**Human pancreatic islets versus exocrine tissue from non-pregnant women, laser-microdissected from formalin-fixed sections (1 to 263 of 2111)**

Islets and exocrine tissue were laser-microdissected from the same formalin-fixed pancreas sections of non-pregnant adult female organ donors and compared. Islets are endocrine cell clusters that make insulin, glucagon, somatostatin and pancreatic polypeptide. The surrounding acinar tissue makes digestive enzymes.

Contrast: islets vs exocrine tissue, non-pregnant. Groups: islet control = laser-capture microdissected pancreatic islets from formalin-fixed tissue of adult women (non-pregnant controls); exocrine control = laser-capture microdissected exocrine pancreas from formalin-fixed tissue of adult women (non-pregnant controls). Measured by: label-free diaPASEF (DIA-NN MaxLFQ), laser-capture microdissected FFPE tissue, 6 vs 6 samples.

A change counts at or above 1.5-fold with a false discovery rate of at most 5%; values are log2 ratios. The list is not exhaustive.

Of 6871 proteins tested, 996 were higher and 1115 lower in “islet control” than in “exocrine control”.

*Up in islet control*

| gene name | name | log2 fold change |
| --- | --- | --- |
| GCG | Pro-glucagon | +6.4 |
| PCSK1N | ProSAAS | +5.9 |
| CHGB | Secretogranin-1 | +5.9 |
| CHGA | Chromogranin-A | +5.8 |
| CPE | Carboxypeptidase E | +5.8 |
| SCG5 | Neuroendocrine protein 7B2 | +5.5 |
| SCGN | Secretagogin | +5.4 |
| SCG2 | Secretogranin-2 | +5.3 |
| VGF | Neurosecretory protein VGF | +5.1 |
| SST | Somatostatin | +5.0 |
| TTR | Transthyretin | +4.8 |
| UCHL1 | Ubiquitin carboxyl-terminal hydrolase isozyme L1 | +4.7 |
| PFKFB2 | 6-phosphofructo-2-kinase/fructose-2,6-bisphosphatase 2 | +4.5 |
| INS-IGF2/INS | Insulin, isoform 2 | +4.4 |
| SCG3 | Secretogranin-3 | +4.4 |
| TIMP1 | Metalloproteinase inhibitor 1 | +4.3 |
| PAM | Peptidyl-glycine alpha-amidating monooxygenase | +4.3 |
| MLIP | Muscular LMNA-interacting protein | +4.2 |
| RBP4 | Retinol-binding protein 4 | +4.2 |
| RAB3B | Ras-related protein Rab-3B | +4.1 |
| PPP1R1A | Protein phosphatase 1 regulatory subunit 1A | +4.1 |
| CRMP1 | Dihydropyrimidinase-related protein 1 | +4.1 |
| PTPRN | Receptor-type tyrosine-protein phosphatase-like N | +4.0 |
| VWA5B2 | von Willebrand factor A domain-containing protein 5B2 | +4.0 |
| PCSK1 | Neuroendocrine convertase 1 | +3.9 |
| GPD1 | Glycerol-3-phosphate dehydrogenase [NAD(+)], cytoplasmic | +3.8 |
| GNG4 | Guanine nucleotide-binding protein G(I)/G(S)/G(O) subunit gamma-4 | +3.7 |
| SLC4A10 | Sodium-driven chloride bicarbonate exchanger | +3.6 |
| ENO2 | Gamma-enolase | +3.5 |
| TMEM63C | Osmosensitive cation channel TMEM63C | +3.5 |
| PLCXD3 | PI-PLC X domain-containing protein 3 | +3.5 |
| GC | Vitamin D-binding protein | +3.5 |
| STXBP1 | Syntaxin-binding protein 1 | +3.5 |
| PTPRN2 | Receptor-type tyrosine-protein phosphatase N2 | +3.5 |
| ENPP2 | Autotaxin | +3.4 |
| PCSK2 | Neuroendocrine convertase 2 | +3.4 |
| NPTX2 | Neuronal pentraxin-2 | +3.3 |
| RTN1 | Reticulon-1 | +3.3 |
| GNAO1 | Guanine nucleotide-binding protein G(o) subunit alpha | +3.3 |
| SYP | Synaptophysin | +3.3 |
| QPCT | Glutaminyl-peptide cyclotransferase | +3.3 |
| SLC3A2 | Amino acid transporter heavy chain SLC3A2 | +3.3 |
| RAB3A | Ras-related protein Rab-3A | +3.3 |
| VAT1L | Synaptic vesicle membrane protein VAT-1 homolog-like | +3.2 |
| SNAP25 | Synaptosomal-associated protein 25 | +3.2 |
| PPM1E | Protein phosphatase 1E | +3.2 |
| GNAZ | Guanine nucleotide-binding protein G(z) subunit alpha | +3.2 |
| CLU | Clusterin | +3.1 |
| CKMT1A | Creatine kinase U-type, mitochondrial | +3.1 |
| SEPTIN3 | Neuronal-specific septin-3 | +3.1 |
| ATP8A1 | Phospholipid-transporting ATPase IA | +3.0 |
| CLGN | Calmegin | +3.0 |
| HADH | Hydroxyacyl-coenzyme A dehydrogenase, mitochondrial | +2.9 |
| ABCC8 | ATP-binding cassette sub-family C member 8 | +2.9 |
| MAN1C1 | Mannosyl-oligosaccharide 1,2-alpha-mannosidase IC | +2.9 |
| CELF3 | CUGBP Elav-like family member 3 | +2.9 |
| SLC18A2 | Synaptic vesicular amine transporter | +2.8 |
| CD200 | OX-2 membrane glycoprotein | +2.7 |
| GCH1 | GTP cyclohydrolase 1 | +2.7 |
| CADPS | Calcium-dependent secretion activator 1 | +2.7 |
| AP3B2 | AP-3 complex subunit beta-2 | +2.7 |
| ATP9A | Probable phospholipid-transporting ATPase IIA | +2.7 |
| RAB3C | Ras-related protein Rab-3C | +2.6 |
| NMES1 | Normal mucosa of esophagus-specific gene 1 protein | +2.6 |
| HSD3B1 | 3 beta-hydroxysteroid dehydrogenase/Delta 5-->4-isomerase type 1 | +2.6 |
| MAP1B | Microtubule-associated protein 1B | +2.6 |
| SNAP91 | Clathrin coat assembly protein AP180 | +2.6 |
| RPH3AL | Rab effector Noc2 | +2.6 |
| SEZ6L2 | Seizure 6-like protein 2 | +2.5 |
| CASR | Extracellular calcium-sensing receptor | +2.5 |
| ATP6V0A1 | V-type proton ATPase 116 kDa subunit a 1 | +2.5 |
| CACNA2D2 | Voltage-dependent calcium channel subunit alpha-2/delta-2 | +2.5 |
| SLC2A13 | Proton myo-inositol cotransporter | +2.5 |
| FSTL4 | Follistatin-related protein 4 | +2.5 |
| ARVCF | Splicing regulator ARVCF | +2.4 |
| CALB1 | Calbindin | +2.4 |
| TAGLN3 | Transgelin-3 | +2.4 |
| CPLX2 | Complexin-2 | +2.4 |
| P4HTM | Transmembrane prolyl 4-hydroxylase | +2.4 |
| PLCB4 | 1-phosphatidylinositol 4,5-bisphosphate phosphodiesterase beta-4 | +2.3 |
| DYNC1I1 | Cytoplasmic dynein 1 intermediate chain 1 | +2.3 |
| BSN | Protein bassoon | +2.3 |
| MXRA7 | Matrix-remodeling-associated protein 7 | +2.3 |
| TCAF2 | TRPM8 channel-associated factor 2 | +2.3 |
| ITFG1 | T-cell immunomodulatory protein | +2.3 |
| ATP2A3 | Sarcoplasmic/endoplasmic reticulum calcium ATPase 3 | +2.3 |

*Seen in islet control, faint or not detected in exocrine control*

| gene | description | replicates detected |
| --- | --- | --- |
| CRYBA2 | Beta-crystallin A2 | 6/6 |
| CAMK2B | Calcium/calmodulin-dependent protein kinase type II subunit beta | 6/6 |
| SLC17A6 | Vesicular glutamate transporter 2 | 6/6 |
| SLC7A8 | Large neutral amino acids transporter small subunit 2 | 6/6 |
| RASGRF1 | Ras-specific guanine nucleotide-releasing factor 1 | 6/6 |
| B3GNT9 | UDP-GlcNAc:betaGal beta-1,3-N-acetylglucosaminyltransferase 9 | 6/6 |
| NR0B1 | Nuclear receptor subfamily 0 group B member 1 | 6/6 |
| MANEAL | Glycoprotein endo-alpha-1,2-mannosidase-like protein | 6/6 |
| NKX2-2 | Homeobox protein Nkx-2.2 | 6/6 |
| PPY | Pancreatic polypeptide prohormone | 5/6 |
| OLFM2 | Noelin-2 | 6/6 |
| MLXIPL | Carbohydrate-responsive element-binding protein | 6/6 |
| SGSM2 | Small G protein signaling modulator 2 | 6/6 |
| METRN | Meteorin | 6/6 |
| SLC6A17 | Sodium-dependent neutral amino acid transporter SLC6A17 | 6/6 |
| INSM1 | Insulinoma-associated protein 1 | 6/6 |
| SIDT1 | SID1 transmembrane family member 1 | 6/6 |
| RIMBP2 | RIMS-binding protein 2 | 6/6 |
| CACFD1 | Calcium channel flower homolog | 6/6 |
| ST8SIA3 | Alpha-N-acetylneuraminate alpha-2,8-sialyltransferase ST8SIA3 | 6/6 |
| PNMA2 | Paraneoplastic antigen Ma2 | 6/6 |
| SEZ6L | Seizure 6-like protein | 6/6 |
| SAMD11 | Sterile alpha motif domain-containing protein 11 | 6/6 |
| SLC22A17 | Solute carrier family 22 member 17 | 6/6 |
| SLC7A14 | Solute carrier family 7 member 14 | 6/6 |
| GJD2 | Gap junction delta-2 protein | 6/6 |
| EDARADD | Ectodysplasin-A receptor-associated adapter protein | 6/6 |
| C1QL1 | C1q-related factor | 6/6 |
| MTCL3 | Microtubule cross-linking factor 3 | 6/6 |
| HSD17B13 | 17-beta-hydroxysteroid dehydrogenase 13 | 5/6 |
| SLC6A9 | Sodium- and chloride-dependent glycine transporter 1 | 5/6 |
| MCUB | Calcium uniporter regulatory subunit MCUb, mitochondrial | 5/6 |
| PRR36 | Proline-rich protein 36 | 6/6 |
| FKBP1B | Peptidyl-prolyl cis-trans isomerase FKBP1B | 5/6 |
| NACAD | NAC-alpha domain-containing protein 1 | 6/6 |
| CELF4 | CUGBP Elav-like family member 4 | 6/6 |
| DOCK3 | Dedicator of cytokinesis protein 3 | 5/6 |
| BBS4 | BBSome complex member BBS4 | 6/6 |
| RGS7 | Regulator of G-protein signaling 7 | 6/6 |
| TENM4 | Teneurin-4 | 6/6 |
| KLKB1 | Plasma kallikrein | 6/6 |
| SPON2 | Spondin-2 | 6/6 |
| FBXL17 | F-box/LRR-repeat protein 17 | 6/6 |
| DLK1 | Protein delta homolog 1 | 5/6 |
| DZIP3 | E3 ubiquitin-protein ligase DZIP3 | 6/6 |
| CPNE4 | Copine-4 | 6/6 |
| ASPHD1 | Aspartate beta-hydroxylase domain-containing protein 1 | 5/6 |
| ROBO2 | Roundabout homolog 2 | 6/6 |
| ITM2C | Integral membrane protein 2C | 6/6 |
| KCNA3 | Potassium voltage-gated channel subfamily A member 3 | 5/6 |
| NRXN1 | Neurexin-1 | 6/6 |
| GCK | Hexokinase-4 | 6/6 |
| TMEM135 | Transmembrane protein 135 | 6/6 |
| PNMA1 | Paraneoplastic antigen Ma1 | 6/6 |
| BBS5 | BBSome complex member BBS5 | 6/6 |
| ICA1L | Islet cell autoantigen 1-like protein | 6/6 |
| CSGALNACT1 | Chondroitin sulfate N-acetylgalactosaminyltransferase 1 | 5/6 |
| TSPAN7 | Tetraspanin-7 | 5/6 |
| SPOCK3 | Testican-3 | 6/6 |
| PTGDR2 | Prostaglandin D2 receptor 2 | 5/6 |
| SHISAL2B | Protein shisa-like-2B | 5/6 |
| FFAR1 | Free fatty acid receptor 1 | 5/6 |
| IQSEC3 | IQ motif and SEC7 domain-containing protein 3 | 6/6 |
| NPTXR | Neuronal pentraxin receptor | 6/6 |
| RADX | RPA-related protein RADX | 6/6 |
| SLC35G2 | Solute carrier family 35 member G2 | 6/6 |
| PPP1R3F | Protein phosphatase 1 regulatory subunit 3F | 6/6 |
| B4GALNT3 | Beta-1,4-N-acetylgalactosaminyltransferase 3 | 5/6 |
| CRACD | Capping protein-inhibiting regulator of actin dynamics | 5/6 |
| LRRC24 | Leucine-rich repeat-containing protein 24 | 6/6 |
| CDH10 | Cadherin-10 | 5/6 |
| CD99L2 | CD99 antigen-like protein 2 | 6/6 |
| MAP3K15 | Mitogen-activated protein kinase kinase kinase 15 | 6/6 |
| BTBD17 | BTB/POZ domain-containing protein 17 | 6/6 |
| B3GALT5 | Beta-1,3-galactosyltransferase 5 | 5/6 |
| LRRTM3 | Leucine-rich repeat transmembrane neuronal protein 3 | 5/6 |
| CACNA1C | Voltage-dependent L-type calcium channel subunit alpha-1C | 6/6 |
| WNT4 | Protein Wnt-4 | 6/6 |
| PRRT3 | Proline-rich transmembrane protein 3 | 5/6 |
| ZNF516 | Zinc finger protein 516 | 6/6 |
| HAO1 | 2-Hydroxyacid oxidase 1 | 6/6 |
| RNFT2 | E3 ubiquitin-protein ligase RNFT2 | 6/6 |
| SLC25A32 | Solute carrier family 25 member 32 | 5/6 |
| KCNH2 | Voltage-gated inwardly rectifying potassium channel KCNH2 | 5/6 |
| ALPK3 | Alpha-protein kinase 3 | 5/6 |
| NMB | Neuromedin-B | 5/6 |

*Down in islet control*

| symbol | description | log2 fold change |
| --- | --- | --- |
| CUZD1 | CUB and zona pellucida-like domain-containing protein 1 | -3.8 |
| CEL | Bile salt-activated lipase | -3.6 |
| PRSS3 | Trypsin-3 | -3.5 |
| TMEM97 | Sigma intracellular receptor 2 | -3.4 |
| CTRL | Chymotrypsin-like protease CTRL-1 | -3.4 |
| CELA2A | Chymotrypsin-like elastase family member 2A | -3.4 |
| ERP27 | Endoplasmic reticulum resident protein 27 | -3.4 |
| PRSS1 | Serine protease 1 | -3.3 |
| KLK1 | Kallikrein-1 | -3.3 |
| CTRC | Chymotrypsin-C | -3.3 |
| PNLIPRP1 | Inactive pancreatic lipase-related protein 1 | -3.3 |
| GATM | Glycine amidinotransferase, mitochondrial | -3.3 |
| PHGDH | D-3-phosphoglycerate dehydrogenase | -3.3 |
| AKR7A3 | Aldo-keto reductase family 7 member A3 | -3.3 |
| DPEP1 | Dipeptidase 1 | -3.2 |
| AMY2B | Alpha-amylase 2B | -3.2 |
| SERPINI2 | Serpin I2 | -3.2 |
| REG1A | Lithostathine-1-alpha | -3.2 |
| CPA2 | Carboxypeptidase A2 | -3.2 |
| GP2 | Pancreatic secretory granule membrane major glycoprotein GP2 | -3.2 |
| PNLIP | Pancreatic triacylglycerol lipase | -3.1 |
| CELA2B | Chymotrypsin-like elastase family member 2B | -3.1 |
| SYCN | Syncollin | -3.0 |
| AMY2A | Pancreatic alpha-amylase | -3.0 |
| C19orf47 | Uncharacterized protein C19orf47 | -3.0 |
| NIBAN1 | Protein Niban 1 | -2.9 |
| ALDH1L2 | Mitochondrial 10-formyltetrahydrofolate dehydrogenase | -2.8 |
| GNMT | Glycine N-methyltransferase | -2.8 |
| CELA3B | Chymotrypsin-like elastase family member 3B | -2.8 |
| YBX3 | Y-box-binding protein 3 | -2.8 |
| PRSS2 | Trypsin-2 | -2.8 |
| IMPA2 | Inositol monophosphatase 2 | -2.8 |
| CELA3A | Chymotrypsin-like elastase family member 3A | -2.8 |
| CPA1 | Carboxypeptidase A1 | -2.7 |
| DMD | Dystrophin | -2.7 |
| PDIA2 | Protein disulfide-isomerase A2 | -2.7 |
| CPB1 | Carboxypeptidase B | -2.7 |
| PSAT1 | Phosphoserine aminotransferase | -2.7 |
| RARRES2 | Retinoic acid receptor responder protein 2 | -2.7 |
| GNPNAT1 | Glucosamine 6-phosphate N-acetyltransferase | -2.6 |
| LRRC59 | Leucine-rich repeat-containing protein 59 | -2.6 |
| IQGAP2 | Ras GTPase-activating-like protein IQGAP2 | -2.6 |
| GIPC2 | PDZ domain-containing protein GIPC2 | -2.6 |
| AOX1 | Aldehyde oxidase | -2.6 |
| MGST1 | Microsomal glutathione S-transferase 1 | -2.6 |
| GSTA2 | Glutathione S-transferase A2 | -2.5 |
| SNTB1 | Beta-1-syntrophin | -2.4 |
| FGL1 | Fibrinogen-like protein 1 | -2.4 |
| CRACR2B | EF-hand calcium-binding domain-containing protein 4A | -2.4 |
| CTRB2 | Chymotrypsinogen B2 | -2.4 |
| PBLD | Phenazine biosynthesis-like domain-containing protein | -2.4 |
| SPINK1 | Serine protease inhibitor Kazal-type 1 | -2.4 |
| TC2N | Tandem C2 domains nuclear protein | -2.4 |
| CTH | Cystathionine gamma-lyase | -2.3 |
| REG1B | Lithostathine-1-beta | -2.3 |
| PLTP | Phospholipid transfer protein | -2.3 |
| PRSS3P2 | Putative trypsin-6 | -2.3 |
| SLC4A4 | Electrogenic sodium bicarbonate cotransporter 1 | -2.3 |
| ACSS1 | Acetyl-coenzyme A synthetase 2-like, mitochondrial | -2.2 |
| ANPEP | Aminopeptidase N | -2.2 |
| AZGP1 | Zinc-alpha-2-glycoprotein | -2.2 |
| GALK1 | Galactokinase | -2.2 |
| LDHB | L-lactate dehydrogenase B chain | -2.2 |
| PDCD4 | Programmed cell death protein 4 | -2.2 |
| GAMT | Guanidinoacetate N-methyltransferase | -2.1 |
| RRBP1 | Ribosome-binding protein 1 | -2.1 |
| AFMID | Kynurenine formamidase | -2.1 |
| RAB27B | Ras-related protein Rab-27B | -2.1 |
| BHLHA15 | Class A basic helix-loop-helix protein 15 | -2.1 |
| ANKRD22 | Ankyrin repeat domain-containing protein 22 | -2.1 |
| BCAT1 | Branched-chain-amino-acid aminotransferase, cytosolic | -2.1 |
| LGALS2 | Galectin-2 | -2.1 |
| SH2D4A | SH2 domain-containing protein 4A | -2.1 |
| TPST2 | Protein-tyrosine sulfotransferase 2 | -2.1 |
| TMED6 | Transmembrane emp24 domain-containing protein 6 | -2.1 |
| TBL2 | Transducin beta-like protein 2 | -2.1 |
| KRTCAP2 | Dolichyl-diphosphooligosaccharide--protein glycosyltransferase subunit KCP2 | -2.0 |
| ITPRID2 | Protein ITPRID2 | -2.0 |
| CA2 | Carbonic anhydrase 2 | -2.0 |
| TCIRG1 | V-type proton ATPase 116 kDa subunit a 3 | -2.0 |
| CPA5 | Carboxypeptidase A5 | -2.0 |
| GPT2 | Alanine aminotransferase 2 | -2.0 |
| GATA4 | Transcription factor GATA-4 | -2.0 |
| FKBP11 | Peptidyl-prolyl cis-trans isomerase FKBP11 | -2.0 |
| SLC1A5 | Neutral amino acid transporter B(0) | -2.0 |
| ALDH1L1 | Cytosolic 10-formyltetrahydrofolate dehydrogenase | -2.0 |

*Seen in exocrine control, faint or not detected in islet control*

| gene | protein name | replicates detected |
| --- | --- | --- |
| RBPJL | Recombining binding protein suppressor of hairless-like protein | 6/6 |
| LFNG | Beta-1,3-N-acetylglucosaminyltransferase lunatic fringe | 5/6 |
| SCN7A | Sodium channel protein type 7 subunit alpha | 5/6 |
| GRTP1 | Growth hormone-regulated TBC protein 1 | 6/6 |
| ANGPTL4 | Angiopoietin-related protein 4 | 5/6 |

Proteins higher in islets are dominated by hormones and the dense-core granule machinery: pro-glucagon, somatostatin, insulin, chromogranins, secretogranins, ProSAAS, carboxypeptidase E, PCSK1 and PTPRN. The islet transcription factor NKX2-2 and pancreatic polypeptide were detected only in islets. Proteins lower in islets are mainly acinar digestive enzymes and zymogen granule proteins such as trypsins, chymotrypsins, elastases, amylases, lipases and GP2.